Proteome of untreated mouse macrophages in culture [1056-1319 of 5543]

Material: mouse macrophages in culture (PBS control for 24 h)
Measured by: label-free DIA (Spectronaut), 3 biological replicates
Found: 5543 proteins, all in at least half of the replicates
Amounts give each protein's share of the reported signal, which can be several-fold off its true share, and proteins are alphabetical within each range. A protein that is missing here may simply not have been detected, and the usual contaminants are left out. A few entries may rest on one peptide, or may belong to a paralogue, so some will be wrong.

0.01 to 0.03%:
ATP-binding cassette sub-family D member 1 (Abcd1)
3-ketoacyl-CoA thiolase, mitochondrial (Acaa2)
Acyl-coenzyme A thioesterase 2, mitochondrial (Acot2)
Cytosolic acyl coenzyme A thioester hydrolase (Acot7)
Long-chain-fatty-acid--CoA ligase 5 (Acsl5)
Proteasomal ubiquitin receptor ADRM1 (Adrm1)
Aminoacyl tRNA synthase complex-interacting multifunctional protein 2 (Aimp2)
Delta-1-pyrroline-5-carboxylate synthase (Aldh18a1)
N-acetylglucosamine-6-phosphate deacetylase (Amdhd2)
AP-1 complex subunit gamma-1 (Ap1g1)
AP-1 complex subunit mu-1 (Ap1m1)
AP-2 complex subunit sigma (Ap2s1)
AP-3 complex subunit delta-1 (Ap3d1)
AP-3 complex subunit sigma-1 (Ap3s1)
Adipocyte plasma membrane-associated protein (Apmap)
Arf-GAP with Rho-GAP domain, ANK repeat and PH domain-containing protein 1 (Arap1)
Rho GTPase-activating protein 1 (Arhgap1)
Rho GTPase-activating protein 17 (Arhgap17)
Rho guanine nucleotide exchange factor 7 (Arhgef7)
Actin-related protein 2/3 complex subunit 5-like protein (Arpc5l)
Arylsulfatase B (Arsb)
Ubiquitin-like modifier-activating enzyme ATG7 (Atg7)
Endoplasmic reticulum transmembrane helix translocase (Atp13a1)
Plasma membrane calcium-transporting ATPase 4 (Atp2b4)
ATP synthase peripheral stalk subunit F6, mitochondrial (Atp5pf)
Large proline-rich protein BAG6 (Bag6)
Barrier-to-autointegration factor (Banf1)
Tyrosine-protein kinase BAZ1B (Baz1b)
BH3-interacting domain death agonist (Bid)
Bridging integrator 2 (Bin2)
BRO1 domain-containing protein BROX (Brox)
Calcyclin-binding protein (Cacybp)
Multifunctional protein CAD (Cad)
Caspase-8 (Casp8)
Core-binding factor subunit beta (Cbfb)
Chromobox protein homolog 5 (Cbx5)
Coiled-coil domain-containing protein 22 (Ccdc22)
PAT complex subunit CCDC47 (Ccdc47)
CUGBP Elav-like family member 2 (Celf2)
Choline/ethanolaminephosphotransferase 1 (Cept1)
Ceramide synthase 2 (Cers2)
MICOS complex subunit Mic19 (Chchd3)
Charged multivesicular body protein 2a (Chmp2a)
CDGSH iron-sulfur domain-containing protein 2 (Cisd2)
Clathrin interactor 1 (Clint1)
Putative lipid scramblase CLPTM1 (Clptm1)
Catechol O-methyltransferase (Comt)
COP9 signalosome complex subunit 3 (Cops3)
Tyrosine-protein kinase CSK (Csk)
Casein kinase II subunit beta (Csnk2b)
Dynactin subunit 1 (Dctn1)
DNA damage-binding protein 1 (Ddb1)
ATP-dependent RNA helicase DDX19A (Ddx19a)
Probable ATP-dependent RNA helicase DDX6 (Ddx6)
Dehydrogenase/reductase SDR family member 1 (Dhrs1)
Protein diaphanous homolog 1 (Diaph1)
DnaJ homolog subfamily A member 2 (Dnaja2)
Dynamin-1-like protein (Dnm1l)
Aspartyl aminopeptidase (Dnpep)
Dihydropyrimidinase-related protein 3 (Dpysl3)
Cytoplasmic dynein 1 light intermediate chain 1 (Dync1li1)
Dynein light chain 2, cytoplasmic (Dynll2)
Eukaryotic translation initiation factor 3 subunit J-A (Eif3j1)
Eukaryotic translation initiation factor 4B (Eif4b)
ER membrane protein complex subunit 1 (Emc1)
ER membrane protein complex subunit 2 (Emc2)
Emerin (Emd)
Epidermal growth factor receptor kinase substrate 8 (Eps8)
Endoplasmic reticulum-Golgi intermediate compartment protein 1 (Ergic1)
ERO1-like protein alpha (Ero1a)
Persulfide dioxygenase ETHE1, mitochondrial (Ethe1)
Ezrin (Ezr)
Protein FAM3C (Fam3c)
FK506-binding protein 15 (Fkbp15)
Trifunctional purine biosynthetic protein adenosine-3 (Gart)
Glutamine amidotransferase-like class 1 domain-containing protein 1 (Gatd1)
Stalled ribosome sensor GCN1 (Gcn1)
Glutaredoxin-related protein 5, mitochondrial (Glrx5)
Cytokine-like nuclear factor N-PAC (Glyr1)
Glia maturation factor gamma (Gmfg)
GMP synthase [glutamine-hydrolyzing] (Gmps)
Guanine nucleotide-binding protein G(i) subunit alpha-3 (Gnai3)
Gasdermin-D (Gsdmd)
General transcription factor II-I (Gtf2i)
GDH/6PGL endoplasmic bifunctional protein (H6pd)
Host cell factor 1 (Hcfc1)
Vigilin (Hdlbp)
High mobility group protein HMG-I/HMG-Y (Hmga1)
Hydroxymethylglutaryl-CoA synthase, cytoplasmic (Hmgcs1)
Heterogeneous nuclear ribonucleoprotein U-like protein 1 (Hnrnpul1)
GTPase HRas (Hras)
Immediate early response 3-interacting protein 1 (Ier3ip1)
Interferon-induced transmembrane protein 2 (Ifitm2)
Interleukin enhancer-binding factor 3 (Ilf3)
Inositol monophosphatase 1 (Impa1)
Inverted formin-2 (Inf2)
Junction plakoglobin (Jup)
Lysine--tRNA ligase (Kars1)
Importin subunit alpha-5 (Kpna1)
Serine beta-lactamase-like protein LACTB, mitochondrial (Lactb)
Ragulator complex protein LAMTOR1 (Lamtor1)
Delta(14)-sterol reductase LBR (Lbr)
Protein ERGIC-53 (Lman1)
Lanosterol synthase (Lss)
Putative RNA-binding protein Luc7-like 2 (Luc7l2)
Lymphocyte antigen 6E (Ly6e)
Acyl-protein thioesterase 1 (Lypla1)
Microtubule-actin cross-linking factor 1, isoforms 1/2/3/4 (Macf1)
Alpha-mannosidase 2 (Man2a1)
Epididymis-specific alpha-mannosidase (Man2b2)
Beta-mannosidase (Manba)
Dual specificity mitogen-activated protein kinase kinase 1 (Map2k1)
Mitogen-activated protein kinase 14 (Mapk14)
Mitogen-activated protein kinase 15 (Mapk15)
Methionine--tRNA ligase, cytoplasmic (Mars1)
Mitochondrial antiviral-signaling protein (Mavs)
NAD-dependent malic enzyme, mitochondrial (Me2)
Mannose-P-dolichol utilization defect 1 protein (Mpdu1)
Macrophage mannose receptor 1 (Mrc1)
Large ribosomal subunit protein bL12m (Mrpl12)
Small ribosomal subunit protein mS35 (Mrps35)
C-1-tetrahydrofolate synthase, cytoplasmic (Mthfd1)
Monofunctional C1-tetrahydrofolate synthase, mitochondrial (Mthfd1l)
Bifunctional methylenetetrahydrofolate dehydrogenase/cyclohydrolase, mitochondrial (Mthfd2)
Exosome RNA helicase MTR4 (Mtrex)
Myeloid-derived growth factor (Mydgf)
MYG1 exonuclease (Myg1)
Myosin light chain kinase, smooth muscle (Mylk)
Unconventional myosin-Va (Myo5a)
NAD(P)H-hydrate epimerase (Naxe)
BOS complex subunit NCLN (Ncln)
NADH dehydrogenase [ubiquinone] 1 alpha subcomplex subunit 13 (Ndufa13)
NADH dehydrogenase [ubiquinone] iron-sulfur protein 5 (Ndufs5)
NADH dehydrogenase [ubiquinone] iron-sulfur protein 8, mitochondrial (Ndufs8)
NADH dehydrogenase [ubiquinone] flavoprotein 1, mitochondrial (Ndufv1)
Ubiquitin-like protein NEDD8 (Nedd8)
NHL repeat-containing protein 3 (Nhlrc3)
Nucleolar and coiled-body phosphoprotein 1 (Nolc1)
BOS complex subunit NOMO1 (Nomo1)
28S rRNA (cytosine-C(5))-methyltransferase (Nop2)
Nucleolar protein 58 (Nop58)
5'(3')-deoxyribonucleotidase, cytosolic type (Nt5c)
NEDD8 ultimate buster 1 (Nub1)
Nuclear mitotic apparatus protein 1 (Numa1)
Ubiquitin thioesterase OTUB1 (Otub1)
Prolyl 4-hydroxylase subunit alpha-1 (P4ha1)
Serine/threonine-protein kinase PAK 1 (Pak1)
Bifunctional 3'-phosphoadenosine 5'-phosphosulfate synthase 1 (Papss1)
Protein PBDC1 (Pbdc1)
Protein-L-isoaspartate(D-aspartate) O-methyltransferase (Pcmt1)
Prenylcysteine oxidase 1 (Pcyox1)
Phosducin-like protein 3 (Pdcl3)
PDZ and LIM domain protein 2 (Pdlim2)
Astrocytic phosphoprotein PEA-15 (Pea15)
Peflin (Pef1)
Proline-, glutamic acid- and leucine-rich protein 1 (Pelp1)
Prefoldin subunit 2 (Pfdn2)
ATP-dependent 6-phosphofructokinase, platelet type (Pfkp)
Serine/threonine-protein kinase N1 (Pkn1)
1-phosphatidylinositol 4,5-bisphosphate phosphodiesterase gamma-2 (Plcg2)
Proteolipid protein 2 (Plp2)
Serine/threonine-protein phosphatase PP1-beta catalytic subunit (Ppp1cb)
Protein phosphatase 1 regulatory subunit 7 (Ppp1r7)
Guanine nucleotide-exchange factor SEC12 (Preb)
cAMP-dependent protein kinase catalytic subunit beta (Prkacb)
Serine/threonine-protein kinase PRP4 homolog (Prp4k)
Pre-mRNA-processing factor 40 homolog A (Prpf40a)
Proteasome subunit alpha type-3 (Psma3)
Proteasome subunit beta type-4 (Psmb4)
Proteasome subunit beta type-7 (Psmb7)
26S proteasome non-ATPase regulatory subunit 5 (Psmd5)
Paraspeckle component 1 (Pspc1)
Prostaglandin reductase 1 (Ptgr1)
Receptor-type tyrosine-protein phosphatase alpha (Ptpra)
Peptidyl-tRNA hydrolase 2, mitochondrial (Ptrh2)
Poly(U)-binding-splicing factor PUF60 (Puf60)
Glycogen phosphorylase, brain form (Pygb)
Glycogen phosphorylase, muscle form (Pygm)
Ras-related protein Rab-4B (Rab4b)
Ras-related protein Rab-9A (Rab9a)
Double-strand-break repair protein rad21 homolog (Rad21)
UV excision repair protein RAD23 homolog B (Rad23b)
E3 SUMO-protein ligase RanBP2 (Ranbp2)
RNA-binding motif protein, X chromosome (Rbmx)
E3 ubiquitin-protein ligase RNF213 (Rnf213)
Large ribosomal subunit protein eL28 (Rpl28)
Large ribosomal subunit protein eL32 (Rpl32)
Large ribosomal subunit protein eL39 (Rpl39)
Small ribosomal subunit protein uS19 (Rps15)
Ribosomal protein S6 kinase alpha-3 (Rps6ka3)
Ras-related GTP-binding protein C (Rragc)
RNA-splicing ligase RtcB homolog (Rtcb)
Reticulon-4 (Rtn4)
RuvB-like 2 (Ruvbl2)
Scaffold attachment factor B2 (Safb2)
Small COPII coat GTPase SAR1A (Sar1a)
Vesicle-trafficking protein SEC22b (Sec22b)
Protein transport protein Sec23B (Sec23b)
Protein transport protein Sec31A (Sec31a)
Protein transport protein Sec61 subunit alpha isoform 1 (Sec61a1)
Septin-11 (Septin11)
Septin-9 (Septin9)
14-3-3 protein sigma (Sfn)
Small glutamine-rich tetratricopeptide repeat-containing protein alpha (Sgta)
Endophilin-A2 (Sh3gl1)
Endophilin-B1 (Sh3glb1)
STE20-like serine/threonine-protein kinase (Slk)
SWI/SNF-related matrix-associated actin-dependent regulator of chromatin subfamily A member 4 (Smarca4)
SWI/SNF-related matrix-associated actin-dependent regulator of chromatin subfamily A member 5 (Smarca5)
SWI/SNF complex subunit SMARCC2 (Smarcc2)
Structural maintenance of chromosomes protein 3 (Smc3)
Structural maintenance of chromosomes protein 5 (Smc5)
Structural maintenance of chromosomes flexible hinge domain-containing protein 1 (Smchd1)
Protein SON (Son)
Signal peptidase complex subunit 1 (Spcs1)
Sorcin (Sri)
Signal recognition particle receptor subunit beta (Srprb)
Serine/arginine repetitive matrix protein 1 (Srrm1)
Serine/arginine repetitive matrix protein 2 (Srrm2)
Serrate RNA effector molecule homolog (Srrt)
Serine/arginine-rich splicing factor 9 (Srsf9)
Translocon-associated protein subunit gamma (Ssr3)
Stabilin-1 (Stab1)
Metalloreductase STEAP3 (Steap3)
Serine/threonine-protein kinase 24 (Stk24)
Serine/threonine-protein kinase 4 (Stk4)
Syntaxin-4 (Stx4)
Syntaxin-8 (Stx8)
Succinate--CoA ligase [ADP-forming] subunit beta, mitochondrial (Sucla2)
SUN domain-containing protein 2 (Sun2)
Antigen peptide transporter 1 (Tap1)
Tubulin-folding cofactor B (Tbcb)
Transcription elongation regulator 1 (Tcerg1)
THUMP domain-containing protein 1 (Thumpd1)
Mitochondrial import inner membrane translocase subunit Tim8 A (Timm8a1)
Mitochondrial import inner membrane translocase subunit Tim8 B (Timm8b)
Thioredoxin-related transmembrane protein 1 (Tmx1)
Thioredoxin-related transmembrane protein 2 (Tmx2)
Toll-interacting protein (Tollip)
DNA topoisomerase 2-beta (Top2b)
Tropomyosin alpha-1 chain (Tpm1)
Nucleoprotein TPR (Tpr)
Translocating chain-associated membrane protein 1 (Tram1)
Heat shock protein 75 kDa, mitochondrial (Trap1)
Translin (Tsn)
Tubulin beta-3 chain (Tubb3)
Ubiquitin-associated protein 2-like (Ubap2l)
Nucleolar transcription factor 1 (Ubtf)
Ubiquitin recognition factor in ER-associated degradation protein 1 (Ufd1)
Ubiquitin-fold modifier 1 (Ufm1)
Regulator of nonsense transcripts 1 (Upf1)
Cytochrome b-c1 complex subunit 6, mitochondrial (Uqcrh)
Ubiquitin carboxyl-terminal hydrolase 39 (Usp39)
Protein VAC14 homolog (Vac14)
Vesicle-associated membrane protein 2 (Vamp2)
Vasodilator-stimulated phosphoprotein (Vasp)
Vacuolar protein-sorting-associated protein 25 (Vps25)
Vacuolar protein sorting-associated protein 29 (Vps29)
Serine/threonine-protein kinase VRK1 (Vrk1)
Vesicle transport through interaction with t-SNAREs homolog 1B (Vti1b)
WAS/WASL-interacting protein family member 1 (Wipf1)
Tyrosine--tRNA ligase, cytoplasmic (Yars1)
Synaptobrevin homolog YKT6 (Ykt6)
BUB3-interacting and GLEBS motif-containing protein ZNF207 (Znf207)